# Apoptosis inducing factor mitochondria associated 1 (AIFM1) in Canis lupus

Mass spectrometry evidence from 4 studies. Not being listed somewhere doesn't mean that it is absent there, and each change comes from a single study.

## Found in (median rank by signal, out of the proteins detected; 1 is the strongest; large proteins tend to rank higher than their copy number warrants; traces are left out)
* endothelial colony-forming cells	rank 1400 of 7200 (1 study)
* SI-6 cells (Canis lupus familiaris with Influenza A virus)	rank 820 of 1300 (1 study)
* MDCK cells (Canis lupus familiaris with Influenza A virus)	rank 900 of 1300 (1 study)

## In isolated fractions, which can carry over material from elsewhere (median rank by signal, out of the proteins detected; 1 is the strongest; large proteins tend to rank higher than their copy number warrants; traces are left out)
* cecum, mucus	rank 290 of 2700 (1 study)
* jejunum, mucus	rank 400 of 3500 (1 study)
* duodenum, mucus	rank 400 of 3300 (1 study)
* distal colon, mucus	rank 440 of 3600 (1 study)
* ileum, mucus	rank 430 of 3100 (1 study)
* proximal colon, mucus	rank 450 of 3200 (1 study)

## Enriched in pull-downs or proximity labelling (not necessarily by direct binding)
* anti-GFP pull-downs from MDCK-C7 cells expressing tagged human claudins or GFP | claudin 12 pull-down vs GFP alone | 2.6-fold (n=4)